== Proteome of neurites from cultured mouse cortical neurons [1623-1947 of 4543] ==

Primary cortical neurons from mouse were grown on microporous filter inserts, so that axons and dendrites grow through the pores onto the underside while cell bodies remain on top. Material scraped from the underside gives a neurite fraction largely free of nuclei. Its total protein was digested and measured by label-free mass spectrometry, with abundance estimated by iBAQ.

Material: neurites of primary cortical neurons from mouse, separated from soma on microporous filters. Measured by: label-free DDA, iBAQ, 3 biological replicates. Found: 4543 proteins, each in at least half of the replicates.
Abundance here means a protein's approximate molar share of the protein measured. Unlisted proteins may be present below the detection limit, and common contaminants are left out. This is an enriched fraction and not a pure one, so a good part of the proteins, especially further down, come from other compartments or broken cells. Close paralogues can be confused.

Ube3a: 60 ppm, annotated in: cytoplasm and nucleus; Sec22b: 60 ppm, annotated in: endoplasmic reticulum and Golgi; Asl: 60 ppm; Dnajb4: 60 ppm, annotated in: cytoplasm and cell membrane; Eif3f: 60 ppm, annotated in: cytoplasm; Hebp1: 60 ppm, annotated in: cytoplasm; Agap2: 59 ppm, annotated in: cytoplasm and nucleus; Timm10b: 59 ppm, annotated in: mitochondrion; Rapgef4: 59 ppm, annotated in: cytoplasm and membrane; Trappc1: 59 ppm, annotated in: Golgi and endoplasmic reticulum; Map2k6: 59 ppm, annotated in: nucleus and cytoplasm; Mthfd1: 59 ppm, annotated in: cytoplasm; Pura: 59 ppm, annotated in: nucleus; Gripap1: 59 ppm, annotated in: early endosome membrane and recycling endosome membrane; Nefh: 58 ppm, annotated in: cytoplasm and cytoskeleton; Grm2: 58 ppm, annotated in: cell membrane and synapse; Tomm5: 58 ppm, annotated in: mitochondrion; Gmds: 58 ppm; Hadha: 58 ppm, annotated in: mitochondrion; Rab33b: 58 ppm, annotated in: Golgi and preautophagosomal structure membrane.
Gng13: 58 ppm, annotated in: cell membrane; Rpl5: 58 ppm, annotated in: cytoplasm and nucleus; Uba6: 58 ppm; Rps19: 58 ppm, annotated in: cytoplasm and nucleus; Ado: 58 ppm; Rnf214: 58 ppm; Pdpk1: 58 ppm, annotated in: cytoplasm and nucleus; Pip4k2a: 58 ppm, annotated in: cell membrane and nucleus; Fech: 58 ppm, annotated in: mitochondrion; Uggt1: 57 ppm, annotated in: endoplasmic reticulum; Bles03: 57 ppm; Cryz: 57 ppm, annotated in: cytoplasm; Lamtor1: 57 ppm, annotated in: lysosome and late endosome membrane; Prkaa2: 57 ppm, annotated in: cytoplasm and nucleus; Eif2b3: 57 ppm; Stambp: 57 ppm, annotated in: nucleus and membrane; Acaca: 57 ppm, annotated in: cytoplasm and cytosol; B2m: 57 ppm, annotated in: secreted; Prkca: 57 ppm; Morn4: 57 ppm, annotated in: cytoplasm and cell projection.
Stk24: 57 ppm, annotated in: cytoplasm and nucleus; Tmem65: 57 ppm, annotated in: cell membrane and mitochondrion; Olfm1: 57 ppm, annotated in: secreted and synapse; Frmd4a: 57 ppm, annotated in: cytoplasm and cytoskeleton; Tango2: 57 ppm, annotated in: cytoplasm and mitochondrion; Tecpr1: 57 ppm, annotated in: cytoplasmic vesicle and autophagosome membrane; Dner: 57 ppm, annotated in: cell membrane; Snapin: 57 ppm, annotated in: membrane and cytoplasm; Atp6ap1: 57 ppm, annotated in: endoplasmic reticulum and cytoplasmic vesicle; Copb1: 56 ppm, annotated in: cytoplasm and Golgi; Arhgdib: 56 ppm, annotated in: cytoplasm and cytosol; Isoc2a: 56 ppm, annotated in: cytoplasm and nucleus; Fnbp1l: 56 ppm, annotated in: cytoplasm and cytoskeleton; Hdac6: 56 ppm, annotated in: cytoplasm and cytoskeleton; Wipi2: 55 ppm, annotated in: preautophagosomal structure membrane; Map7d1: 55 ppm, annotated in: cytoplasm and cytoskeleton; Dlg1: 55 ppm, annotated in: cell membrane and basolateral cell membrane; Crtc1: 55 ppm, annotated in: cytoplasm and nucleus; Osgep: 55 ppm, annotated in: cytoplasm and nucleus; Slc6a11: 55 ppm, annotated in: cell membrane.
Kifbp: 55 ppm, annotated in: cytoplasm and cytoskeleton; Camlg: 55 ppm, annotated in: endoplasmic reticulum; Phaf1: 55 ppm, annotated in: cytoplasm and preautophagosomal structure; Hyou1: 55 ppm, annotated in: endoplasmic reticulum; Jup: 55 ppm, annotated in: cell junction and adherens junction; Ttc9: 55 ppm; Pip4k2c: 55 ppm, annotated in: endoplasmic reticulum and cytoplasm; Pc: 55 ppm, annotated in: mitochondrion; C2cd4c: 55 ppm; Hsd17b4: 55 ppm, annotated in: peroxisome; Clns1a: 55 ppm, annotated in: cytoplasm and cytosol; Slc22a17: 55 ppm, annotated in: cell membrane and vacuole; Trim32: 55 ppm, annotated in: cytoplasm; Eif2s3x: 55 ppm, annotated in: cytoplasm and cytosol; Vti1b: 55 ppm, annotated in: early endosome membrane and late endosome membrane; Pgap1: 55 ppm, annotated in: endoplasmic reticulum; Iah1: 55 ppm; Matk: 55 ppm, annotated in: cytoplasm and membrane; Apmap: 55 ppm, annotated in: membrane; Pmpcb: 55 ppm, annotated in: mitochondrion.
Ppp1r12a: 54 ppm, annotated in: cytoplasm and cytoskeleton; Efnb2: 54 ppm, annotated in: cell membrane and cell junction; Ripor1: 54 ppm, annotated in: cytoplasm and Golgi; Ier3ip1: 54 ppm, annotated in: endoplasmic reticulum; Twf2: 54 ppm, annotated in: cytoplasm and cytoskeleton; Plppr2: 54 ppm; Ube2g1: 54 ppm; Gabrg2: 54 ppm, annotated in: postsynaptic cell membrane and cell membrane; Huwe1: 54 ppm, annotated in: cytoplasm and nucleus; Pde1b: 54 ppm, annotated in: cytoplasm and cytosol; Vcpip1: 54 ppm, annotated in: nucleus and cytoplasm; Cnr1: 54 ppm, annotated in: cell membrane and mitochondrion; 4931406C07Rik: 54 ppm, annotated in: nucleus and cytoplasm; Stk32c: 54 ppm; Efhd2: 54 ppm, annotated in: membrane raft; Arfgef3: 54 ppm, annotated in: cytoplasmic vesicle and secretory vesicle; Agpat4: 53 ppm, annotated in: endoplasmic reticulum; Chkb: 53 ppm; Mfn2: 53 ppm, annotated in: mitochondrion; Maged1: 53 ppm, annotated in: nucleus and cytoplasm.
Lars1: 53 ppm, annotated in: cytoplasm; Commd8: 53 ppm, annotated in: cytoplasm and nucleus; Plxnd1: 52 ppm, annotated in: cell membrane and cell projection; Pycr3: 52 ppm, annotated in: cytoplasm; Gan: 52 ppm, annotated in: cytoplasm and cytoskeleton; Opa3: 52 ppm, annotated in: mitochondrion; Trafd1: 52 ppm; Tmem127: 52 ppm, annotated in: cell membrane and cytoplasm; Dock3: 52 ppm, annotated in: cytoplasm; Haghl: 52 ppm; Pmpca: 52 ppm, annotated in: mitochondrion; Cacna2d3: 52 ppm, annotated in: membrane; Pin4: 52 ppm, annotated in: nucleus and nucleolus; Sdhd: 52 ppm, annotated in: mitochondrion; Rab9b: 52 ppm, annotated in: cell membrane and cytoplasmic vesicle; Aldh1l2: 52 ppm, annotated in: mitochondrion; Dhrs1: 52 ppm, annotated in: endoplasmic reticulum; Ube2f: 52 ppm; Rdh14: 52 ppm; Rnf141: 52 ppm, annotated in: membrane.
Hspbp1: 52 ppm; Rabggtb: 51 ppm; Coasy: 51 ppm, annotated in: cytoplasm and mitochondrion; Pdk1: 51 ppm, annotated in: mitochondrion; Slc25a27: 51 ppm, annotated in: mitochondrion and cell projection; Eml1: 51 ppm, annotated in: cytoplasm and perinuclear region; Gba2: 51 ppm, annotated in: endoplasmic reticulum and Golgi; Mgll: 51 ppm, annotated in: cytoplasm and cytosol; Fgf13: 51 ppm, annotated in: cell projection and filopodium; Pex14: 51 ppm, annotated in: peroxisome; Gna13: 51 ppm, annotated in: membrane and melanosome; Caprin1: 51 ppm, annotated in: cytoplasm and cytoplasmic ribonucleoprotein granule; Gpc5: 51 ppm, annotated in: cell membrane and secreted; Clstn1: 51 ppm, annotated in: postsynaptic cell membrane and endoplasmic reticulum; Arf1: 51 ppm, annotated in: Golgi and synapse; Hnrnpa2b1: 51 ppm, annotated in: nucleus and nucleoplasm; Rpl6: 51 ppm, annotated in: cytoplasm and cytosol; Gsr: 51 ppm, annotated in: mitochondrion and cytoplasm; Slc7a14: 51 ppm, annotated in: lysosome; Lin7b: 50 ppm, annotated in: cell membrane and basolateral cell membrane.
Txnrd1: 50 ppm, annotated in: cytoplasm; Camk1d: 50 ppm, annotated in: cytoplasm and nucleus; Eml2: 50 ppm, annotated in: cytoplasm and cytoskeleton; Mtmr2: 50 ppm, annotated in: cytoplasm and early endosome membrane; Rack1: 50 ppm, annotated in: cell membrane and cytoplasm; Shfl: 50 ppm, annotated in: cytoplasm and nucleus; Nampt: 50 ppm, annotated in: nucleus and cytoplasm; Rapgef2: 50 ppm, annotated in: cytoplasm and perinuclear region; Spock2: 50 ppm, annotated in: secreted and extracellular space; Rae1: 50 ppm, annotated in: cytoplasm and nucleus; Tmed2: 50 ppm, annotated in: cytoplasmic vesicle membrane and cytoplasmic vesicle; Srgap1: 50 ppm; Vps33a: 49 ppm, annotated in: cytoplasmic vesicle and late endosome membrane; Chmp3: 49 ppm, annotated in: cytoplasm and cytosol; Mapk8: 49 ppm, annotated in: cytoplasm and nucleus; Zyx: 49 ppm, annotated in: cytoplasm and cytoskeleton; Mrps18c: 49 ppm, annotated in: mitochondrion; Rcan1: 49 ppm; Ptms: 49 ppm; Ephb2: 49 ppm, annotated in: cell membrane and cell projection.
Map7d2: 49 ppm, annotated in: cytoplasm and cytoskeleton; Rab11fip2: 49 ppm, annotated in: cell membrane and recycling endosome membrane; Sec24c: 49 ppm; Exoc6b: 49 ppm; Mpc1: 49 ppm, annotated in: mitochondrion; Cers1: 49 ppm, annotated in: endoplasmic reticulum; Synj2bp: 49 ppm, annotated in: mitochondrion and cytoplasm; Smad4: 49 ppm, annotated in: cytoplasm and nucleus; Stmn4: 49 ppm, annotated in: Golgi and cell projection; Rell2: 49 ppm, annotated in: cell membrane; Wdr48: 49 ppm, annotated in: nucleus and cytoplasm; Ubtd2: 49 ppm, annotated in: cytoplasm; Lgals1: 49 ppm, annotated in: secreted and extracellular space; Arhgef2: 48 ppm, annotated in: cytoplasm and cytoskeleton; Gapvd1: 48 ppm, annotated in: membrane and endosome; Rundc3b: 48 ppm; Commd10: 48 ppm, annotated in: cytoplasm and nucleus; Lpl: 48 ppm, annotated in: cell membrane and secreted; Cd99: 48 ppm, annotated in: membrane; Rragc: 48 ppm, annotated in: cytoplasm and nucleus.
Nfu1: 48 ppm, annotated in: mitochondrion and cytoplasm; Yes1: 48 ppm, annotated in: cell membrane and cytoplasm; Commd6: 48 ppm, annotated in: nucleus and cytoplasm; Prkag2: 48 ppm; Kctd16: 48 ppm, annotated in: presynaptic cell membrane and postsynaptic cell membrane; Clvs1: 48 ppm, annotated in: Golgi and early endosome membrane; Ddb1: 48 ppm, annotated in: cytoplasm and nucleus; Eif2s2: 48 ppm, annotated in: cytoplasm and cytosol; Pnck: 48 ppm, annotated in: cytoplasm and nucleus; Trappc9: 48 ppm, annotated in: Golgi and endoplasmic reticulum; Borcs7: 48 ppm, annotated in: lysosome; Hnrnpd: 48 ppm, annotated in: nucleus and cytoplasm; Arl6: 48 ppm, annotated in: cell projection and cilium membrane; Ccdc6: 48 ppm, annotated in: cytoplasm and cytoskeleton; Snrpe: 47 ppm, annotated in: cytoplasm and cytosol; Agpat3: 47 ppm, annotated in: endoplasmic reticulum and nucleus; Slc35e1: 47 ppm, annotated in: membrane; Dnajc11: 47 ppm, annotated in: mitochondrion; Gng10: 47 ppm, annotated in: cell membrane; Faap100: 47 ppm, annotated in: nucleus.
C3: 47 ppm, annotated in: secreted and cell surface; Rpl7a: 47 ppm, annotated in: cytoplasm; Flii: 47 ppm, annotated in: nucleus and cytoplasm; Eif1: 47 ppm, annotated in: cytoplasm; Atg12: 47 ppm, annotated in: cytoplasm and preautophagosomal structure membrane; Trappc5: 47 ppm, annotated in: Golgi and endoplasmic reticulum; Tcp11l1: 47 ppm; Ttc7b: 47 ppm, annotated in: cytoplasm and cytosol; Ube3c: 47 ppm; Pde1a: 47 ppm, annotated in: cell projection and cilium; Cracd: 46 ppm, annotated in: cytoplasm and cytosol; Prkcsh: 46 ppm, annotated in: endoplasmic reticulum; Grm3: 46 ppm, annotated in: cell membrane; Plppr1: 46 ppm, annotated in: cell membrane and cell projection; Bag6: 46 ppm, annotated in: cytoplasm and cytosol; Tbcc: 46 ppm, annotated in: cytoplasm; Nck2: 46 ppm, annotated in: cytoplasm and endoplasmic reticulum; Inpp5a: 46 ppm, annotated in: cell membrane and cell projection; Daam1: 46 ppm, annotated in: cytoplasm and cytoskeleton; Trpv2: 46 ppm, annotated in: cell membrane and cytoplasm.
Alad: 46 ppm, annotated in: cytoplasm and cytosol; Ccdc88a: 46 ppm, annotated in: cell membrane and cytoplasm; Cisd2: 46 ppm, annotated in: endoplasmic reticulum and mitochondrion; Gpx4: 46 ppm, annotated in: mitochondrion and cytoplasm; Ybx1: 46 ppm, annotated in: cytoplasm and nucleus; Lysmd2: 46 ppm; Hnmt: 46 ppm, annotated in: cytoplasm; Dtx3: 46 ppm, annotated in: cytoplasm; Vkorc1l1: 46 ppm, annotated in: endoplasmic reticulum; Trim67: 46 ppm, annotated in: cytoplasm and cytoskeleton; Tbck: 46 ppm, annotated in: cytoplasm and cytoskeleton; Icam5: 46 ppm, annotated in: membrane; Tpd52: 45 ppm; Ppat: 45 ppm; Fam114a2: 45 ppm; Tspan6: 45 ppm, annotated in: membrane; Ccdc28b: 45 ppm, annotated in: cytoplasm and cytoskeleton; Copb2: 45 ppm, annotated in: cytoplasm and cytosol; Btf3l4: 45 ppm; Avl9: 45 ppm, annotated in: recycling endosome and membrane.
Eif3m: 45 ppm, annotated in: cytoplasm; Gba1: 45 ppm, annotated in: lysosome; Atp6ap2: 45 ppm, annotated in: endoplasmic reticulum and lysosome; Fam171b: 45 ppm, annotated in: cytoplasmic granule and membrane; Shroom2: 45 ppm, annotated in: apical cell membrane and cell junction; Lysmd1: 45 ppm; Nck1: 45 ppm, annotated in: cytoplasm and endoplasmic reticulum; Rps2: 45 ppm, annotated in: cytoplasm and nucleus; Vps16: 45 ppm, annotated in: late endosome membrane and lysosome; Ap3s2: 45 ppm, annotated in: Golgi and cytoplasmic vesicle membrane; Armcx3: 45 ppm, annotated in: mitochondrion and cytoplasm; Mboat7: 45 ppm, annotated in: endoplasmic reticulum; Ppa2: 45 ppm, annotated in: mitochondrion; Stx6: 45 ppm, annotated in: Golgi and recycling endosome membrane; Cox15: 45 ppm, annotated in: mitochondrion; Slc25a51: 45 ppm, annotated in: mitochondrion; Uap1: 45 ppm, annotated in: cytoplasm and cytosol; Phactr1: 45 ppm, annotated in: cytoplasm and synapse; Rhot1: 45 ppm, annotated in: mitochondrion; Nherf2: 45 ppm, annotated in: endomembrane system and nucleus.
Timm8b: 45 ppm, annotated in: mitochondrion; Nanp: 45 ppm; Rasa1: 45 ppm; Fbxo2: 44 ppm, annotated in: cytoplasm and microsome membrane; Cfap36: 44 ppm, annotated in: nucleus and cytoplasm; Ociad1: 44 ppm, annotated in: endosome; Rimoc1: 44 ppm, annotated in: cytoplasm and cytosol; Rap2c: 44 ppm, annotated in: cytoplasm and recycling endosome membrane; Ppm1b: 44 ppm, annotated in: cytoplasm and cytosol; Mat2a: 44 ppm; Efr3b: 44 ppm, annotated in: cell membrane and cytoplasm; Trappc12: 44 ppm, annotated in: endoplasmic reticulum and nucleus; Akt1s1: 44 ppm, annotated in: cytoplasm and cytosol; Copa: 44 ppm, annotated in: cytoplasm and Golgi; Pde12: 44 ppm, annotated in: mitochondrion; Jpt2: 44 ppm, annotated in: cytoplasm and nucleus; Cntfr: 44 ppm, annotated in: cell membrane; Camsap1: 44 ppm, annotated in: cytoplasm and cytoskeleton; Rpl10a: 43 ppm, annotated in: cytoplasm; Gsdme: 43 ppm, annotated in: cell membrane and cytoplasm.
Taok1: 43 ppm, annotated in: cytoplasm; Larp1: 43 ppm, annotated in: cytoplasm and cytoplasmic granule; Fads1: 43 ppm, annotated in: endoplasmic reticulum and mitochondrion; Rufy2: 43 ppm, annotated in: nucleus; Coa7: 43 ppm, annotated in: mitochondrion; Elp3: 43 ppm, annotated in: cytoplasm and nucleus; Clvs2: 43 ppm, annotated in: Golgi and early endosome membrane; C2cd2l: 43 ppm, annotated in: endoplasmic reticulum and cell membrane; Nudt9: 43 ppm, annotated in: mitochondrion; Rpn1: 43 ppm, annotated in: endoplasmic reticulum; Fam163b: 43 ppm, annotated in: membrane; Mapre3: 43 ppm, annotated in: cytoplasm and cytoskeleton; Eif3b: 43 ppm, annotated in: cytoplasm and stress granule; Brinp1: 43 ppm, annotated in: cytoplasm; Samm50: 43 ppm, annotated in: mitochondrion and cytoplasm; Snx16: 43 ppm, annotated in: early endosome membrane and late endosome membrane; Ecpas: 43 ppm, annotated in: endoplasmic reticulum and endosome; Set: 43 ppm, annotated in: cytoplasm and cytosol; Ncan: 43 ppm, annotated in: secreted; Wdr82: 43 ppm, annotated in: nucleus and chromosome.
Rab3gap2: 43 ppm, annotated in: cytoplasm and endoplasmic reticulum; Iglon5: 43 ppm, annotated in: secreted; Lxn: 43 ppm, annotated in: cytoplasm; Eif3k: 43 ppm, annotated in: nucleus and cytoplasm; Shc3: 43 ppm; Slc4a10: 43 ppm, annotated in: basolateral cell membrane and apical cell membrane; Nf1: 43 ppm, annotated in: nucleus and nucleolus; Snx15: 43 ppm, annotated in: cytoplasm and membrane; Rpl22: 42 ppm, annotated in: cytoplasm; Rwdd4: 42 ppm; Limd2: 42 ppm, annotated in: cytoplasm and nucleus; Rap1gap2: 42 ppm, annotated in: cytoplasm; Igsf21: 42 ppm, annotated in: postsynaptic cell membrane; Tmx1: 42 ppm, annotated in: endoplasmic reticulum and mitochondrion; Lamtor4: 42 ppm, annotated in: lysosome; Rmdn3: 42 ppm, annotated in: mitochondrion and cytoplasm; Mtor: 42 ppm, annotated in: lysosome and endoplasmic reticulum; Rpl13: 42 ppm, annotated in: cytoplasm; Pde10a: 42 ppm, annotated in: cytoplasm and cytosol; Hikeshi: 42 ppm, annotated in: cytoplasm and cytosol.
Agap1: 42 ppm, annotated in: cytoplasm; Ipo11: 42 ppm, annotated in: cytoplasm and nucleus; Srcap: 42 ppm; Isyna1: 42 ppm, annotated in: cytoplasm; Ogfr: 42 ppm, annotated in: cytoplasm and nucleus.